Transcription initiation factor IIF subunit alpha (gtf2f1) in Danio rerio

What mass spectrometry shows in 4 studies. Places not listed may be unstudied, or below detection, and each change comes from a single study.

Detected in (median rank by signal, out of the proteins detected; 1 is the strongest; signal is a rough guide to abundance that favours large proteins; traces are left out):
- larval trunk	no. 3000 of 5700 (1 study)
- liver	no. 3000 of 5200 (1 study)
- larva	no. 3500 of 6000 (1 study)
- PAC2 cells	no. 3600 of 6400 (1 study)